== JEQ12_001330 (Large ribosomal subunit protein eL24) in Ovis aries ==

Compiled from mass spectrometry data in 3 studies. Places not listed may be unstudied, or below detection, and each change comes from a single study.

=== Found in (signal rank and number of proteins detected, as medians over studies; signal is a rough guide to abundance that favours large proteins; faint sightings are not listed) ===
* liver  no. 760 of 4800 (1 study)
* lymphatic muscle cells  no. 540 of 770 (1 study)

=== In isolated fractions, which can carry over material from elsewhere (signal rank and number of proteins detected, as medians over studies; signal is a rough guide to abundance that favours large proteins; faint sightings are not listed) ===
* amniotic epithelial cells, culture medium  no. 650 of 2400 (1 study)